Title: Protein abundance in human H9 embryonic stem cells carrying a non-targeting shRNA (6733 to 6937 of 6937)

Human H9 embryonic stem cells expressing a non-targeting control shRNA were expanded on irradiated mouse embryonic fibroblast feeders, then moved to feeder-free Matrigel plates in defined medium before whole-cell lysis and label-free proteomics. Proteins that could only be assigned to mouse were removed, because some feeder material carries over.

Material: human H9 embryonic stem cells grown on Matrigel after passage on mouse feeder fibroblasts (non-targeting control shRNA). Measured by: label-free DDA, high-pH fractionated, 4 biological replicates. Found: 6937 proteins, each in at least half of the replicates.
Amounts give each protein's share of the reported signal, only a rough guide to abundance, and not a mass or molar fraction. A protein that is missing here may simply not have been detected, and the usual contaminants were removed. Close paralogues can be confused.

gene name	protein	share (ppm)	found in
DND1	Dead end protein homolog 1	1.2	3/4
NAALAD2	N-acetylated-alpha-linked acidic dipeptidase 2	1.2	4/4
JRKL	Jerky protein homolog-like	1.2	3/4
STMN3	Stathmin-3	1.2	2/4
CWC25	Pre-mRNA-splicing factor CWC25 homolog	1.1	2/4
ZNF629	Zinc finger protein 629	1.1	2/4
ATP5MK	ATP synthase F(0) complex subunit k, mitochondrial	1.1	2/4
DCAF8	DDB1- and CUL4-associated factor 8	1.1	2/4
ANKRD13A	Ankyrin repeat domain-containing protein 13A	1.1	2/4
ZBTB8OS	Protein archease	1.1	2/4
DES	Desmin	1.1	2/4
AMD1	S-adenosylmethionine decarboxylase proenzyme	1.1	2/4
PTPRD	Receptor-type tyrosine-protein phosphatase delta	1.1	2/4
ZMYM6	Zinc finger MYM-type protein 6	1.1	2/4
PPP1R9B	Neurabin-2	1.1	3/4
SLC25A3	Solute carrier family 25 member 3	1.1	2/4
UNC93B1	Protein unc-93 homolog B1	1.1	2/4
MON1B	Vacuolar fusion protein MON1 homolog B	1.1	2/4
ARHGEF35	Rho guanine nucleotide exchange factor 35	1.1	3/4
ACAP1	Arf-GAP with coiled-coil, ANK repeat and PH domain-containing protein 1	1.1	2/4
TARS3	Threonine--tRNA ligase 2, cytoplasmic	1.1	2/4
GSTT1	Glutathione S-transferase theta-1	1.1	2/4
FBXO42	F-box only protein 42	1.1	2/4
HNMT	Histamine N-methyltransferase	1.1	4/4
CDK14	Cyclin-dependent kinase 14	1.1	2/4
UCK1	Uridine-cytidine kinase 1	1.1	2/4
APAF1	Apoptotic protease-activating factor 1	1.1	2/4
ZNF398	Zinc finger protein 398	1.1	3/4
PIGN	GPI ethanolamine phosphate transferase 1	1.1	2/4
MCPH1	Microcephalin	1.1	2/4
RABL2A/RABL2B	Rab-like protein 2A	1.1	2/4
APBA2	Amyloid-beta A4 precursor protein-binding family A member 2	1.1	2/4
KDM8	Bifunctional peptidase and arginyl-hydroxylase JMJD5	1.1	2/4
KRIT1	Krev interaction trapped protein 1	1.1	3/4
MYOF	Myoferlin	1.1	2/4
GPATCH2L	G patch domain-containing protein 2-like	1.1	2/4
MED13	Mediator of RNA polymerase II transcription subunit 13	1.1	2/4
RRN3	RNA polymerase I-specific transcription initiation factor RRN3	1.1	2/4
BAHD1	Bromo adjacent homology domain-containing 1 protein	1.1	2/4
MIEF2	Mitochondrial dynamics protein MID49	1	2/4
ATG14	Beclin 1-associated autophagy-related key regulator	1	2/4
SLCO4C1	Solute carrier organic anion transporter family member 4C1	1	2/4
SNCB	Beta-synuclein	1	2/4
MCRIP2	MAPK regulated corepressor interacting protein 2	1	2/4
ZNF486	Zinc finger protein 486	1	3/4
FANCL	E3 ubiquitin-protein ligase FANCL	1	2/4
Ndufab1	Acyl carrier protein, mitochondrial	1	3/4
P3h2	Prolyl 3-hydroxylase 2	1	2/4
CD109	CD109 antigen	1	2/4
MALT1	Mucosa-associated lymphoid tissue lymphoma translocation protein 1	1	2/4
MFSD8	Major facilitator superfamily domain-containing protein 8	1	2/4
FBXO46	F-box only protein 46	1	2/4
RAD51C	DNA repair protein RAD51 homolog 3	1	2/4
ADGRG2	Adhesion G-protein coupled receptor G2	1	2/4
SLC2A6	Solute carrier family 2, facilitated glucose transporter member 6	1	2/4
RCCD1	RCC1 domain-containing protein 1	1	2/4
DNAJC15	DnaJ homolog subfamily C member 15	0.99	2/4
SUPT20H	Transcription factor SPT20 homolog	0.99	2/4
PCED1B	PC-esterase domain-containing protein 1B	0.98	2/4
EXT1	Exostosin-1	0.97	2/4
TBC1D8	TBC1 domain family member 8	0.97	4/4
GOLGA1	Golgin subfamily A member 1	0.97	2/4
ATG4C	Cysteine protease ATG4C	0.97	2/4
ZFYVE1	Zinc finger FYVE domain-containing protein 1	0.97	2/4
STK35	Serine/threonine-protein kinase 35	0.97	2/4
KLHL22	Kelch-like protein 22	0.96	2/4
DUSP16	Dual specificity protein phosphatase 16	0.96	3/4
Mgp	Matrix Gla protein	0.96	2/4
ZNF141/ZNF732/ZNF519	Zinc finger protein 141	0.95	3/4
HOMER3	Homer protein homolog 3	0.95	2/4
RGL2	Ral guanine nucleotide dissociation stimulator-like 2	0.94	2/4
MED31	Mediator of RNA polymerase II transcription subunit 31	0.94	2/4
NFX1	Transcriptional repressor NF-X1	0.94	2/4
SESN2	Sestrin-2	0.93	2/4
SMCR8	Guanine nucleotide exchange protein SMCR8	0.92	2/4
Nanp	N-acylneuraminate-9-phosphatase	0.92	3/4
PARP4	Protein mono-ADP-ribosyltransferase PARP4	0.91	3/4
ZNF678	Zinc finger protein 678	0.91	2/4
ADSS1	Adenylosuccinate synthetase isozyme 1	0.91	3/4
MEX3D	RNA-binding protein MEX3D	0.9	2/4
ARHGAP10	Rho GTPase-activating protein 10	0.89	2/4
NDFIP1	NEDD4 family-interacting protein 1	0.89	2/4
SIPA1L3	Signal-induced proliferation-associated 1-like protein 3	0.89	2/4
KIAA0753	Protein moonraker	0.89	2/4
DIP2A	Disco-interacting protein 2 homolog A	0.89	2/4
CARNMT1	Carnosine N-methyltransferase	0.88	2/4
SUPT7L	STAGA complex 65 subunit gamma	0.88	2/4
LRP8	Low-density lipoprotein receptor-related protein 8	0.87	2/4
MIF4GD	MIF4G domain-containing protein	0.87	2/4
HPS5	BLOC-2 complex member HPS5	0.87	2/4
NAGPA	N-acetylglucosamine-1-phosphodiester alpha-N-acetylglucosaminidase	0.87	2/4
GLI3	Transcriptional activator GLI3	0.86	2/4
ZBTB34	Zinc finger and BTB domain-containing protein 34	0.86	2/4
AP4B1	AP-4 complex subunit beta-1	0.85	2/4
PSMB8	Proteasome subunit beta type-8	0.85	2/4
GLI2	Zinc finger protein GLI2	0.85	2/4
WHR1	Winged helix repair factor 1	0.85	2/4
RTEL1	Regulator of telomere elongation helicase 1	0.84	2/4
SARM1	NAD(+) hydrolase SARM1	0.83	2/4
Snapin	SNARE-associated protein Snapin	0.83	2/4
ZNF655	Zinc finger protein 655	0.83	2/4
PXMP4	Peroxisomal membrane protein 4	0.83	2/4
Ddhd1	Phospholipase DDHD1	0.82	2/4
MAN2A2	Alpha-mannosidase 2x	0.82	2/4
Tspan33	Tetraspanin-33	0.82	2/4
TMEM35A	Novel acetylcholine receptor chaperone	0.81	2/4
MOCS2	Molybdopterin synthase catalytic subunit	0.81	2/4
NMRAL1	NmrA-like family domain-containing protein 1	0.8	2/4
ZFX/ZFY	Zinc finger X-chromosomal protein	0.8	2/4
CELSR3	Cadherin EGF LAG seven-pass G-type receptor 3	0.8	2/4
PLEKHA2	Pleckstrin homology domain-containing family A member 2	0.79	2/4
TIMM17A	Mitochondrial import inner membrane translocase subunit Tim17-A	0.79	3/4
ABCG2	Broad substrate specificity ATP-binding cassette transporter ABCG2	0.79	2/4
Dpp6	A-type potassium channel modulatory protein DPP6	0.78	2/4
Txnl4a	Thioredoxin-like protein 4A	0.78	2/4
CRBN	Protein cereblon	0.77	2/4
AP5M1	AP-5 complex subunit mu-1	0.77	2/4
MAPK13	Mitogen-activated protein kinase 13	0.76	2/4
KCNN2	Small conductance calcium-activated potassium channel protein 2	0.75	2/4
HELZ2	3'-5' exoribonuclease HELZ2	0.74	3/4
COLGALT2	Procollagen galactosyltransferase 2	0.72	2/4
CHST12	Carbohydrate sulfotransferase 12	0.72	2/4
ODF2	Outer dense fiber protein 2	0.71	2/4
KPTN	KICSTOR complex protein kaptin	0.71	2/4
YAE1	Protein YAE1 homolog	0.7	2/4
ADARB1	Double-stranded RNA-specific editase 1	0.7	2/4
BRWD3	Bromodomain and WD repeat-containing protein 3	0.7	2/4
Nlgn3	Neuroligin-3	0.69	2/4
PPM1D	Protein phosphatase 1D	0.68	2/4
PICK1	PRKCA-binding protein	0.68	2/4
NDN	Necdin	0.67	2/4
PARP12	Protein mono-ADP-ribosyltransferase PARP12	0.67	2/4
HAUS7	HAUS augmin-like complex subunit 7	0.66	2/4
IMMP2L	Mitochondrial inner membrane protease subunit 2	0.66	2/4
MLF1	Myeloid leukemia factor 1	0.66	2/4
TGIF1	Homeobox protein TGIF1	0.66	2/4
CALCOCO2	Calcium-binding and coiled-coil domain-containing protein 2	0.66	2/4
C2CD3	C2 domain-containing protein 3	0.65	2/4
SLX4IP	Protein SLX4IP	0.65	2/4
FAM120C	Constitutive coactivator of PPAR-gamma-like protein 2	0.64	2/4
ERCC1	DNA excision repair protein ERCC-1	0.64	2/4
TBC1D2B	TBC1 domain family member 2B	0.64	2/4
DAB2	Disabled homolog 2	0.63	2/4
TSPAN15	Tetraspanin-15	0.63	2/4
SEMA5A	Semaphorin-5A	0.62	2/4
GABRA3	Gamma-aminobutyric acid receptor subunit alpha-3	0.62	2/4
Znhit1	Zinc finger HIT domain-containing protein 1	0.62	2/4
GPRASP3	G protein-coupled receptor associated sorting protein 3	0.62	2/4
Sp9	Transcription factor Sp9	0.61	2/4
DGKA	Diacylglycerol kinase alpha	0.61	2/4
ENDOD1	Endonuclease domain-containing 1 protein	0.61	3/4
RNF168	E3 ubiquitin-protein ligase RNF168	0.6	2/4
COMMD7	COMM domain-containing protein 7	0.6	2/4
ASB6	Ankyrin repeat and SOCS box protein 6	0.59	2/4
TLK1	Serine/threonine-protein kinase tousled-like 1	0.59	2/4
MAPKAPK3	MAP kinase-activated protein kinase 3	0.59	2/4
PRKAA2	5'-AMP-activated protein kinase catalytic subunit alpha-2	0.58	2/4
ZNF513	Zinc finger protein 513	0.57	2/4
COA4	Cytochrome c oxidase assembly factor 4 homolog, mitochondrial	0.56	2/4
ZNF813	Zinc finger protein 813	0.55	2/4
RNF115	E3 ubiquitin-protein ligase RNF115	0.55	2/4
SARG	Specifically androgen-regulated gene protein	0.55	2/4
TOPORS	E3 ubiquitin-protein ligase Topors	0.55	2/4
CADPS2	Calcium-dependent secretion activator 2	0.55	2/4
FKBPL	FK506-binding protein-like	0.54	2/4
TCP11L1	T-complex protein 11-like protein 1	0.54	2/4
TC2N	Tandem C2 domains nuclear protein	0.52	2/4
AZGP1	Zinc-alpha-2-glycoprotein	0.52	2/4
SEMA6B	Semaphorin-6B	0.51	2/4
SIK3	Serine/threonine-protein kinase SIK3	0.51	2/4
SLC25A33	Solute carrier family 25 member 33	0.5	2/4
CNTLN	Centlein	0.5	2/4
RGL3	Ral guanine nucleotide dissociation stimulator-like 3	0.5	2/4
ZNF385A	Zinc finger protein 385A	0.49	2/4
PLEKHA6	Pleckstrin homology domain-containing family A member 6	0.48	2/4
H6PD	GDH/6PGL endoplasmic bifunctional protein	0.48	2/4
USP20	Ubiquitin carboxyl-terminal hydrolase 20	0.47	2/4
RHOF	Rho-related GTP-binding protein RhoF	0.46	2/4
AASDH	Beta-alanine-activating enzyme	0.45	2/4
CCDC120	Coiled-coil domain-containing protein 120	0.45	2/4
ZNF92/ZNF273	Zinc finger protein 92	0.45	2/4
BCL2L2	Bcl-2-like protein 2	0.44	2/4
CEP57	Centrosomal protein of 57 kDa	0.43	2/4
CPXM1	Probable carboxypeptidase X1	0.42	2/4
EFR3B	Protein EFR3 homolog B	0.42	2/4
NPRL3	GATOR1 complex protein NPRL3	0.42	2/4
ATP11B	Phospholipid-transporting ATPase IF	0.41	2/4
ARL13B	ADP-ribosylation factor-like protein 13B	0.41	2/4
ANGEL1	Protein angel homolog 1	0.4	2/4
Cpeb4	Cytoplasmic polyadenylation element-binding protein 4	0.4	2/4
FANCM	Fanconi anemia group M protein	0.39	2/4
SLC26A11	Sodium-independent sulfate anion transporter	0.39	2/4
Arl6	ADP-ribosylation factor-like protein 6	0.38	2/4
FMNL3	Formin-like protein 3	0.37	2/4
IFT140	Intraflagellar transport protein 140 homolog	0.36	2/4
Tinagl1	Tubulointerstitial nephritis antigen-like	0.34	2/4
Fgfr3/Fgfr2	Fibroblast growth factor receptor 3	0.34	2/4
CLEC16A	Protein CLEC16A	0.34	2/4
ERO1B	ERO1-like protein beta	0.32	2/4
TNC	Tenascin	0.32	2/4
Med22	Mediator of RNA polymerase II transcription subunit 22	0.31	2/4
TMEM67	Meckelin	0.28	2/4
SCNN1A	Epithelial sodium channel subunit alpha	0.24	2/4
CHAC1	Glutathione-specific gamma-glutamylcyclotransferase 1	0.23	2/4
STX16	Syntaxin-16	0.075	2/4